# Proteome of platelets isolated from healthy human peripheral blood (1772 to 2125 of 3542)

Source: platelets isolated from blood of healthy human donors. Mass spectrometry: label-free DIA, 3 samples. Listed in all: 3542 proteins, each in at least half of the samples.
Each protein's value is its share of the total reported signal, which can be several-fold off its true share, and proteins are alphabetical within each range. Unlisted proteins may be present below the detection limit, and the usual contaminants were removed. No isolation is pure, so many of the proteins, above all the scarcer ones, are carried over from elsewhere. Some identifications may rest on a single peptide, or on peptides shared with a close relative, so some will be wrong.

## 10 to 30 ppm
Gene	Description	Usual location
ABCF3	ATP-binding cassette sub-family F member 3	
ABLIM1	Actin-binding LIM protein 1	cytoplasm and cytoskeleton
ABLIM3	Actin-binding LIM protein 3	cytoplasm
ACACA	Acetyl-CoA carboxylase 1	cytoplasm and cytosol
ACBD3	Golgi resident protein GCP60	Golgi and mitochondrion
AGL	Glycogen debranching enzyme	cytoplasm
AIP	AH receptor-interacting protein	cytoplasm
ANG	Angiogenin	secreted and nucleus
ANKRD13A	Ankyrin repeat domain-containing protein 13A	cell membrane and late endosome
ANKRD28	Serine/threonine-protein phosphatase 6 regulatory ankyrin repeat subunit A	nucleus and nucleoplasm
ANO10	Anoctamin-10	cell membrane
AP1G1	AP-1 complex subunit gamma-1	Golgi and cytoplasmic vesicle
AP2A2	AP-2 complex subunit alpha-2	cell membrane and membrane
AP3B1	AP-3 complex subunit beta-1	cytoplasmic vesicle and clathrin-coated vesicle membrane
AP3D1	AP-3 complex subunit delta-1	cytoplasm and Golgi
AP4S1	AP-4 complex subunit sigma-1	Golgi
APOD	Apolipoprotein D	secreted
ARHGAP10	Rho GTPase-activating protein 10	cytoplasm and perinuclear region
ARHGEF10	Rho guanine nucleotide exchange factor 10	
ARMC8	Armadillo repeat-containing protein 8	nucleus and cytoplasm
ARMCX3	Armadillo repeat-containing X-linked protein 3	mitochondrion and cytoplasm
ATP11B	Phospholipid-transporting ATPase IF	recycling endosome membrane and early endosome
ATP1B3	Sodium/potassium-transporting ATPase subunit beta-3	apical cell membrane and basolateral cell membrane
ATP5MF	ATP synthase F(0) complex subunit f, mitochondrial	mitochondrion
ATP6V1C1	V-type proton ATPase subunit C 1	cytoplasmic vesicle and secretory vesicle
ATP6V1D	V-type proton ATPase subunit D	membrane and cytoplasmic vesicle
ATP9B	Probable phospholipid-transporting ATPase IIB	Golgi
ATRN	Attractin	cell membrane and secreted
BCAP31	B-cell receptor-associated protein 31	endoplasmic reticulum
BCKDHA	2-oxoisovalerate dehydrogenase subunit alpha, mitochondrial	mitochondrion
BNIP1	Vesicle transport protein SEC20	endoplasmic reticulum and mitochondrion
CALCOCO1	Calcium-binding and coiled-coil domain-containing protein 1	cytoplasm and nucleus
CALD1	Caldesmon	cytoplasm and cytoskeleton
CAMK1	Calcium/calmodulin-dependent protein kinase type 1	cytoplasm and nucleus
CAMK2G	Calcium/calmodulin-dependent protein kinase type II subunit gamma	sarcoplasmic reticulum membrane
CARD19	Caspase recruitment domain-containing protein 19	nucleus and endoplasmic reticulum
CARHSP1	Calcium-regulated heat-stable protein 1	cytoplasm and p-body
CASP9	Caspase-9	
CBFB	Core-binding factor subunit beta	nucleus
CBL	E3 ubiquitin-protein ligase CBL	cytoplasm and cell membrane
CCN2	CCN family member 2	secreted and extracellular space
CD99	CD99 antigen	membrane
CDIPT	CDP-diacylglycerol--inositol 3-phosphatidyltransferase	endoplasmic reticulum and cell membrane
CDK5RAP3	CDK5 regulatory subunit-associated protein 3	endoplasmic reticulum and cytoplasm
CHKB	Choline/ethanolamine kinase	
CHM	Rab proteins geranylgeranyltransferase component A 1	cytoplasm and cytosol
CHMP5	Charged multivesicular body protein 5	cytoplasm and cytosol
CHP1	Calcineurin B homologous protein 1	nucleus and cytoplasm
CLCN3	H(+)/Cl(-) exchange transporter 3	early endosome membrane and late endosome membrane
CLPTM1	Putative lipid scramblase CLPTM1	membrane
COG2	Conserved oligomeric Golgi complex subunit 2	Golgi
COMMD10	COMM domain-containing protein 10	cytoplasm and nucleus
COMMD2	COMM domain-containing protein 2	cytoplasm
COPG2	Coatomer subunit gamma-2	cytoplasm and cytosol
COPS2	COP9 signalosome complex subunit 2	cytoplasm and nucleus
CRACD	Capping protein-inhibiting regulator of actin dynamics	cytoplasm and cytosol
CRYZL1	Quinone oxidoreductase-like protein 1	early endosome
CSNK1G2/CSNK1G3	Casein kinase I isoform gamma-2	cytoplasm and cell cortex
CSNK2A2	Casein kinase II subunit alpha'	nucleus and cytoplasm
CTSC	Dipeptidyl peptidase 1	lysosome
CUL1	Cullin-1	
CYTH2	Cytohesin-2	cell membrane and cytoplasm
DBT	Lipoamide acyltransferase component of branched-chain alpha-keto acid dehydrogenase complex, mitochondrial	mitochondrion
DCK	Deoxycytidine kinase	nucleus
DCTD	Deoxycytidylate deaminase	
DDX19A	ATP-dependent RNA helicase DDX19A	cytoplasm and nucleus
DGKE	Diacylglycerol kinase epsilon	membrane and cytoplasm
DGKG	Diacylglycerol kinase gamma	membrane and cytoplasm
DGKZ	Diacylglycerol kinase zeta	nucleus and cytoplasm
DHX9	ATP-dependent RNA helicase A	nucleus and nucleoplasm
DIPK2A	Divergent protein kinase domain 2A	cytoplasmic vesicle and copi-coated vesicle
DNAJB1	DnaJ homolog subfamily B member 1	cytoplasm and nucleus
DNAJC1	DnaJ homolog subfamily C member 1	endoplasmic reticulum and nucleus
DNAJC10	DnaJ homolog subfamily C member 10	endoplasmic reticulum
DOCK2	Dedicator of cytokinesis protein 2	endomembrane system and cytoplasm
DOCK5	Dedicator of cytokinesis protein 5	cytoplasm and cell membrane
DOCK7	Dedicator of cytokinesis protein 7	cell projection and axon
DPYD	Dihydropyrimidine dehydrogenase [NADP(+)]	cytoplasm
DTX3L	E3 ubiquitin-protein ligase DTX3L	cytoplasm and nucleus
DYNC1H1	Cytoplasmic dynein 1 heavy chain 1	cytoplasm and cytoskeleton
DYNC1LI1	Cytoplasmic dynein 1 light intermediate chain 1	cytoplasm and chromosome
DYNLL2	Dynein light chain 2, cytoplasmic	cytoplasm and cytoskeleton
ECI2	Enoyl-CoA delta isomerase 2	mitochondrion and peroxisome
EEA1	Early endosome antigen 1	cytoplasm and early endosome membrane
EEF1E1	Eukaryotic translation elongation factor 1 epsilon-1	cytoplasm and cytosol
EIF2B1	Translation initiation factor eIF2B subunit alpha	cytoplasm and cytosol
EIF2B2	Translation initiation factor eIF2B subunit beta	cytoplasm and cytosol
EIF3L	Eukaryotic translation initiation factor 3 subunit L	cytoplasm
EIF3M	Eukaryotic translation initiation factor 3 subunit M	cytoplasm
EIF4A2	Eukaryotic initiation factor 4A-II	
EIF4G1	Eukaryotic translation initiation factor 4 gamma 1	cytoplasm and nucleus
EIF4G2	Eukaryotic translation initiation factor 4 gamma 2	
EIF4G3	Eukaryotic translation initiation factor 4 gamma 3	
EIPR1	EARP and GARP complex-interacting protein 1	Golgi
ELMO1	Engulfment and cell motility protein 1	cytoplasm and cell membrane
ELMOD2	ELMO domain-containing protein 2	
EMC1	ER membrane protein complex subunit 1	endoplasmic reticulum
EPHX2	Bifunctional epoxide hydrolase 2	cytoplasm and peroxisome
EPN1	Epsin-1	cytoplasm and cell membrane
ERGIC1	Endoplasmic reticulum-Golgi intermediate compartment protein 1	endoplasmic reticulum and Golgi
EVL	Ena/VASP-like protein	cytoplasm and cytoskeleton
EXOC5	Exocyst complex component 5	cytoplasm and midbody
FADD	FAS-associated death domain protein	cytoplasm
FAM120A	Constitutive coactivator of PPAR-gamma-like protein 1	cytoplasm and cell membrane
FAM91A1	Protein FAM91A1	Golgi and cytoplasmic vesicle
FBLN1	Fibulin-1	secreted and extracellular space
FBLN5	Fibulin-5	secreted and extracellular space
FERMT2	Fermitin family homolog 2	cytoplasm and cell cortex
FES	Tyrosine-protein kinase Fes/Fps	cytoplasm and cytosol
FGGY	FGGY carbohydrate kinase domain-containing protein	
FHIT	Bis(5'-adenosyl)-triphosphatase	cytoplasm and mitochondrion
FNTB	Protein farnesyltransferase subunit beta	
FRYL	Protein furry homolog-like	
GAN	Gigaxonin	cytoplasm and cytoskeleton
GBA2	Non-lysosomal glucosylceramidase	endoplasmic reticulum and Golgi
GDAP2	Ganglioside-induced differentiation-associated protein 2	
GDE1	Glycerophosphodiester phosphodiesterase 1	cell membrane and cytoplasmic vesicle membrane
GFM1	Elongation factor G, mitochondrial	mitochondrion
GFUS	GDP-L-fucose synthase	
GGH	Gamma-glutamyl hydrolase	secreted and extracellular space
GLCCI1	Glucocorticoid-induced transcript 1 protein	
GMPR2	GMP reductase 2	
GNL1	Guanine nucleotide-binding protein-like 1	
GNPDA2	Glucosamine-6-phosphate deaminase 2	cytoplasm
GOLGA3	Golgin subfamily A member 3	cytoplasm and Golgi
GOLT1B	Vesicle transport protein GOT1B	Golgi
GPR89A/GPR89B	Golgi pH regulator A	Golgi
GPX3	Glutathione peroxidase 3	secreted
GRAP2	GRB2-related adapter protein 2	nucleus and cytoplasm
GRIPAP1	GRIP1-associated protein 1	early endosome membrane and recycling endosome membrane
GUCY1B1	Guanylate cyclase soluble subunit beta-1	cytoplasm
H2AC4/H2AC11/H2AC7/…	Histone H2A type 1-B/E	nucleus and chromosome
H4C1	Histone H4	nucleus and chromosome
HEBP2	Heme-binding protein 2	cytoplasm and mitochondrion
HIKESHI	Protein Hikeshi	cytoplasm and cytosol
HOOK3	Protein Hook homolog 3	cytoplasm and cytoskeleton
HPCAL1	Hippocalcin-like protein 1	membrane
HSD17B11	Estradiol 17-beta-dehydrogenase 11	endoplasmic reticulum and lipid droplet
HSPA2	Heat shock-related 70 kDa protein 2	cytoplasm and cytoskeleton
HSPH1	Heat shock protein 105 kDa	cytoplasm
HTT	Huntingtin	cytoplasm and nucleus
HUWE1	E3 ubiquitin-protein ligase HUWE1	cytoplasm and nucleus
HYPK	Huntingtin-interacting protein K	nucleus and cytoplasm
IARS1	Isoleucine--tRNA ligase, cytoplasmic	cytoplasm and cytosol
IDH3G	Isocitrate dehydrogenase [NAD] subunit gamma, mitochondrial	mitochondrion
IDUA	Alpha-L-iduronidase	lysosome
IGFALS	Insulin-like growth factor-binding protein complex acid labile subunit	secreted and extracellular space
IGHV1-24	Immunoglobulin heavy variable 1-24	secreted and cell membrane
IGHV4-34	Immunoglobulin heavy variable 4-34	secreted and cell membrane
IMMT	MICOS complex subunit MIC60	mitochondrion
INPP5A	Inositol polyphosphate-5-phosphatase A	cell membrane and cell projection
IRAG1	Inositol 1,4,5-triphosphate receptor associated 1	cytoplasm and perinuclear region
IRGQ	Immunity-related GTPase family Q protein	lysosome and cytoplasmic vesicle
ISOC2	Isochorismatase domain-containing protein 2	cytoplasm and nucleus
ITPKB	Inositol-trisphosphate 3-kinase B	cytoplasm and cytoskeleton
KAZN	Kazrin	cytoplasm and cytoskeleton
KIAA0513	Uncharacterized protein KIAA0513	cytoplasm
KPNA4	Importin subunit alpha-3	cytoplasm and nucleus
LAMA4	Laminin subunit alpha-4	secreted and extracellular space
LCLAT1	Lysocardiolipin acyltransferase 1	endoplasmic reticulum
LDLRAP1	Low density lipoprotein receptor adapter protein 1	cytoplasm
LRRC32	Transforming growth factor beta activator LRRC32	cell membrane and cell surface
LSM6	U6 snRNA-associated Sm-like protein LSm6	cytoplasm and nucleus
LSS	Lanosterol synthase	endoplasmic reticulum
LTF	Lactotransferrin	secreted and cytoplasmic granule
LYSMD3	LysM and putative peptidoglycan-binding domain-containing protein 3	cell membrane and Golgi
MAN1A1	Mannosyl-oligosaccharide 1,2-alpha-mannosidase IA	Golgi
MAP2K3	Dual specificity mitogen-activated protein kinase kinase 3	
MAP4K2	Mitogen-activated protein kinase kinase kinase kinase 2	cytoplasm and basolateral cell membrane
MBNL1	Muscleblind-like protein 1	nucleus and cytoplasm
MCRIP1	Mapk-regulated corepressor-interacting protein 1	nucleus and cytoplasm
ME1	NADP-dependent malic enzyme	cytoplasm
MEMO1	Protein MEMO1	
MESD	LRP chaperone MESD	endoplasmic reticulum
MFF	Mitochondrial fission factor	mitochondrion and peroxisome
MFN1	Mitofusin-1	mitochondrion and cytoplasm
MMS19	MMS19 nucleotide excision repair protein homolog	nucleus and cytoplasm
MRPL12	Large ribosomal subunit protein bL12m	mitochondrion
MYD88	Myeloid differentiation primary response protein MyD88	cytoplasm and nucleus
NADSYN1	Glutamine-dependent NAD(+) synthetase	
NBAS	NBAS subunit of NRZ tethering complex	cytoplasm and endoplasmic reticulum
NCKAP1L	Nck-associated protein 1-like	cell membrane and cytoplasm
NCLN	BOS complex subunit NCLN	endoplasmic reticulum
NDRG3	Protein NDRG3	
NDUFA11	NADH dehydrogenase [ubiquinone] 1 alpha subcomplex subunit 11	mitochondrion
NDUFB1	NADH dehydrogenase [ubiquinone] 1 beta subcomplex subunit 1	mitochondrion
NDUFB2	NADH dehydrogenase [ubiquinone] 1 beta subcomplex subunit 2, mitochondrial	mitochondrion
NDUFB3	NADH dehydrogenase [ubiquinone] 1 beta subcomplex subunit 3	mitochondrion
NDUFB6	NADH dehydrogenase [ubiquinone] 1 beta subcomplex subunit 6	mitochondrion
NECTIN1	Nectin-1	cell membrane and cell junction
NF2	Merlin	cell projection and filopodium membrane
NGLY1	Peptide-N(4)-(N-acetyl-beta-glucosaminyl)asparagine amidase	cytoplasm
NIPSNAP1	Protein NipSnap homolog 1	mitochondrion
NRAS	GTPase NRas	cell membrane and Golgi
NRBP1	Nuclear receptor-binding protein	cytoplasm and cell cortex
NUBP1	Cytosolic Fe-S cluster assembly factor NUBP1	cytoplasm and nucleus
NUDCD2	NudC domain-containing protein 2	chromosome and centromere
OSBPL2	Oxysterol-binding protein-related protein 2	cytoplasm and cytosol
OSBPL8	Oxysterol-binding protein-related protein 8	endoplasmic reticulum and nucleus
OTUD6B	Deubiquitinase OTUD6B	
OXSM	3-oxoacyl-[acyl-carrier-protein] synthase, mitochondrial	mitochondrion
PAFAH1B3	Platelet-activating factor acetylhydrolase IB subunit alpha1	cytoplasm
PANK4	4'-phosphopantetheine phosphatase	cytoplasm
PANX1	Pannexin-1	cell membrane and endoplasmic reticulum
PAPSS2	Bifunctional 3'-phosphoadenosine 5'-phosphosulfate synthase 2	
PCLO	Protein piccolo	presynaptic active zone
PDAP1	28 kDa heat- and acid-stable phosphoprotein	
PDHX	Pyruvate dehydrogenase protein X component, mitochondrial	mitochondrion
PDP1	[Pyruvate dehydrogenase [acetyl-transferring]]-phosphatase 1, mitochondrial	mitochondrion
PDPK1/PDPK2P	3-phosphoinositide-dependent protein kinase 1	cytoplasm and nucleus
PEX11B	Peroxisomal membrane protein 11B	peroxisome
PFAS	Phosphoribosylformylglycinamidine synthase	cytoplasm
PGP	Glycerol-3-phosphate phosphatase	
PIK3CB	Phosphatidylinositol 4,5-bisphosphate 3-kinase catalytic subunit beta isoform	cytoplasm and nucleus
PIR	Pirin	nucleus and cytoplasm
PLCB2	1-phosphatidylinositol 4,5-bisphosphate phosphodiesterase beta-2	
PLOD3	Multifunctional procollagen lysine hydroxylase and glycosyltransferase LH3	rough endoplasmic reticulum and endoplasmic reticulum
PLXNA4	Plexin-A4	cell membrane
POGLUT1	Protein O-glucosyltransferase 1	endoplasmic reticulum
PON1	Serum paraoxonase/arylesterase 1	secreted and extracellular space
POR	NADPH--cytochrome P450 reductase	endoplasmic reticulum
PPP1CB	Serine/threonine-protein phosphatase PP1-beta catalytic subunit	cytoplasm and nucleus
PPP2R5D	Serine/threonine-protein phosphatase 2A 56 kDa regulatory subunit delta isoform	cytoplasm and nucleus
PPP2R5E	Serine/threonine-protein phosphatase 2A 56 kDa regulatory subunit epsilon isoform	cytoplasm
PPP3R1	Calcineurin subunit B type 1	cytoplasm and cytosol
PREP	Prolyl endopeptidase	cytoplasm
PRKAR2A	cAMP-dependent protein kinase type II-alpha regulatory subunit	cytoplasm and cell membrane
PROSER2	Proline and serine-rich protein 2	
PSMB10	Proteasome subunit beta type-10	cytoplasm and nucleus
PSMB5	Proteasome subunit beta type-5	cytoplasm and nucleus
PSMD10	26S proteasome non-ATPase regulatory subunit 10	cytoplasm and nucleus
PSMD8	26S proteasome non-ATPase regulatory subunit 8	
PSMG2	Proteasome assembly chaperone 2	nucleus
PTGES2	Prostaglandin E synthase 2	Golgi and cytoplasm
PTK7	Inactive tyrosine-protein kinase 7	membrane and cell junction
PTPN12	Tyrosine-protein phosphatase non-receptor type 12	cytoplasm and cell junction
PTRHD1	Putative peptidyl-tRNA hydrolase PTRHD1	
RAB1A	Ras-related protein Rab-1A	Golgi and endoplasmic reticulum
RAB30	Ras-related protein Rab-30	membrane and Golgi
RAB3IP	Rab-3A-interacting protein	cytoplasm and nucleus
RAB9A	Ras-related protein Rab-9A	cell membrane and endoplasmic reticulum
RAE1	mRNA export factor RAE1	cytoplasm and nucleus
RALBP1	RalA-binding protein 1	cell membrane and cytoplasm
RANBP1	Ran-specific GTPase-activating protein	
RARRES2	Retinoic acid receptor responder protein 2	secreted
RBP4	Retinol-binding protein 4	secreted
RELCH	RAB11-binding protein RELCH	recycling endosome and Golgi
RER1	Protein RER1	Golgi
RIC8A	Chaperone Ric-8A	cytoplasm and cell cortex
RIPK1	Receptor-interacting serine/threonine-protein kinase 1	cytoplasm and cell membrane
RMND5A	E3 ubiquitin-protein transferase RMND5A	nucleus and nucleoplasm
RNF11	RING finger protein 11	early endosome and recycling endosome
RNF31	E3 ubiquitin-protein ligase RNF31	cytoplasm
RPS4X	Small ribosomal subunit protein eS4, X isoform	cytoplasm and nucleus
RPS6KA3	Ribosomal protein S6 kinase alpha-3	nucleus and cytoplasm
RTN2	Reticulon-2	endoplasmic reticulum and sarcoplasmic reticulum membrane
SAA4	Serum amyloid A-4 protein	secreted
SAMD9	Sterile alpha motif domain-containing protein 9	cytoplasm
SAMM50	Sorting and assembly machinery component 50 homolog	mitochondrion and cytoplasm
SCAMP3	Secretory carrier-associated membrane protein 3	membrane
SCARF1	Scavenger receptor class F member 1	membrane
SCFD1	Sec1 family domain-containing protein 1	cytoplasm and endoplasmic reticulum
SCO1	Protein SCO1 homolog, mitochondrial	mitochondrion
SCPEP1	Retinoid-inducible serine carboxypeptidase	secreted
SCRN1	Secernin-1	cytoplasm
SCYL1	N-terminal kinase-like protein	cytoplasm and cytoskeleton
SEC11A	Signal peptidase complex catalytic subunit SEC11A	endoplasmic reticulum
SEC14L5	SEC14-like protein 5	
SEC61B	Protein transport protein Sec61 subunit beta	endoplasmic reticulum
SEC62	Translocation protein SEC62	endoplasmic reticulum
SEPHS1	Selenide, water dikinase 1	cell membrane and nucleus
SEPTIN5	Septin-5	cytoplasm and cytoskeleton
SERPINE1	Plasminogen activator inhibitor 1	secreted
SH3KBP1	SH3 domain-containing kinase-binding protein 1	cytoplasm and cytoskeleton
SHMT1	Serine hydroxymethyltransferase, cytosolic	cytoplasm
SHOC2	Leucine-rich repeat protein SHOC-2	cytoplasm and nucleus
SIAE	Sialate O-acetylesterase	lysosome and cytoplasm
SIRT2	NAD-dependent protein deacetylase sirtuin-2	nucleus and cytoplasm
SIRT3	NAD-dependent protein deacetylase sirtuin-3, mitochondrial	mitochondrion
SKIC3	Superkiller complex protein 3	cytoplasm and nucleus
SKIC8	Superkiller complex protein 8	nucleus and cytoplasm
SKP1	S-phase kinase-associated protein 1	
SLC25A15	Mitochondrial ornithine transporter 1	mitochondrion
SLC44A1	Choline transporter-like protein 1	cell membrane and mitochondrion
SLFN14	Protein SLFN14	nucleus
SLK	STE20-like serine/threonine-protein kinase	cytoplasm
SMIM1	Small integral membrane protein 1	cell membrane
SNX9	Sorting nexin-9	cytoplasmic vesicle membrane and cell membrane
SPCS1	Signal peptidase complex subunit 1	endoplasmic reticulum
SPCS2	Signal peptidase complex subunit 2	endoplasmic reticulum
SPECC1	Cytospin-B	nucleus and membrane
SRPRA	Signal recognition particle receptor subunit alpha	endoplasmic reticulum
SRPRB	Signal recognition particle receptor subunit beta	endoplasmic reticulum
ST3GAL6	Type 2 lactosamine alpha-2,3-sialyltransferase	Golgi
STAT3	Signal transducer and activator of transcription 3	cytoplasm and nucleus
STK3	Serine/threonine-protein kinase 3	cytoplasm and nucleus
STK39	STE20/SPS1-related proline-alanine-rich protein kinase	cytoplasm and nucleus
STON1	Stonin-1	cytoplasm and membrane
STON2	Stonin-2	cytoplasm and membrane
STT3A	Dolichyl-diphosphooligosaccharide--protein glycosyltransferase subunit STT3A	endoplasmic reticulum
STT3B	Dolichyl-diphosphooligosaccharide--protein glycosyltransferase subunit STT3B	endoplasmic reticulum
STXBP5	Syntaxin-binding protein 5	cytoplasm and cell membrane
SUMF2	Inactive C-alpha-formylglycine-generating enzyme 2	endoplasmic reticulum
SYNJ1	Synaptojanin-1	cytoplasm and perinuclear region
TAB1	TGF-beta-activated kinase 1 and MAP3K7-binding protein 1	cytoplasm and cytosol
TACC1	Transforming acidic coiled-coil-containing protein 1	cytoplasm and nucleus
TBC1D22A	TBC1 domain family member 22A	
TBC1D23	TBC1 domain family member 23	Golgi and cytoplasmic vesicle
TECR	Very-long-chain enoyl-CoA reductase	endoplasmic reticulum
TGFBI	Transforming growth factor-beta-induced protein ig-h3	secreted and extracellular space
TIMM44	Mitochondrial import inner membrane translocase subunit TIM44	mitochondrion
TIMM8A	Mitochondrial import inner membrane translocase subunit Tim8 A	mitochondrion
TM9SF1	Transmembrane 9 superfamily member 1	lysosome and cytoplasmic vesicle
TM9SF2	Transmembrane 9 superfamily member 2	endosome membrane and Golgi
TM9SF3	Transmembrane 9 superfamily member 3	membrane
TMX1	Thioredoxin-related transmembrane protein 1	endoplasmic reticulum and mitochondrion
TMX4	Thioredoxin-related transmembrane protein 4	nucleus and endoplasmic reticulum
TNPO1	Transportin-1	cytoplasm and nucleus
TOM1	Target of Myb1 membrane trafficking protein	cytoplasm and endosome membrane
TOM1L2	TOM1-like protein 2	
TOMM70	Mitochondrial import receptor subunit TOM70	mitochondrion
TOR1A	Torsin-1A	endoplasmic reticulum and nucleus
TPM2	Tropomyosin beta chain	cytoplasm and cytoskeleton
TPMT	Thiopurine S-methyltransferase	cytoplasm
TRAPPC2L	Trafficking protein particle complex subunit 2-like protein	cytoplasm and perinuclear region
TRAPPC5	Trafficking protein particle complex subunit 5	Golgi and endoplasmic reticulum
TRIM25	E3 ubiquitin/ISG15 ligase TRIM25	cytoplasm and stress granule
TRIQK	Triple QxxK/R motif-containing protein	endoplasmic reticulum
TRPC6	Short transient receptor potential channel 6	cell membrane
TSN	Translin	cytoplasm and nucleus
TXNDC9	Thioredoxin domain-containing protein 9	cytoplasm and nucleus
UBE2H	Ubiquitin-conjugating enzyme E2 H	
UBR4	E3 ubiquitin-protein ligase UBR4	cytoplasm and cytoskeleton
UCHL3	Ubiquitin carboxyl-terminal hydrolase isozyme L3	cytoplasm
UFL1	E3 UFM1-protein ligase 1	endoplasmic reticulum and cytoplasm
UQCRQ	Cytochrome b-c1 complex subunit 8	mitochondrion
USE1	Vesicle transport protein USE1	endoplasmic reticulum
USO1	General vesicular transport factor p115	cytoplasm and cytosol
USP15	Ubiquitin carboxyl-terminal hydrolase 15	cytoplasm and nucleus
USP8	Ubiquitin carboxyl-terminal hydrolase 8	cytoplasm and nucleus
USP9X	Ubiquitin carboxyl-terminal hydrolase 9X	cytoplasm and cytosol
UTRN	Utrophin	postsynaptic cell membrane and cytoplasm
VAMP7	Vesicle-associated membrane protein 7	cytoplasmic vesicle and secretory vesicle membrane
VAPB	Vesicle-associated membrane protein-associated protein B/C	endoplasmic reticulum
VARS1	Valine--tRNA ligase	
VMA22	Vacuolar ATPase assembly protein VMA22	endosome and lysosome
VPS18	Vacuolar protein sorting-associated protein 18 homolog	late endosome membrane and lysosome
VPS26A	Vacuolar protein sorting-associated protein 26A	cytoplasm and endosome membrane
VPS33A	Vacuolar protein sorting-associated protein 33A	cytoplasmic vesicle and late endosome membrane
VSIR	V-type immunoglobulin domain-containing suppressor of T-cell activation	cell membrane
WASF1	Actin-binding protein WASF1	cytoplasm and cytoskeleton
XPO7	Exportin-7	cytoplasm and nucleus
XPOT	Exportin-T	nucleus and cytoplasm
ZC3HAV1	Zinc finger CCCH-type antiviral protein 1	cytoplasm and nucleus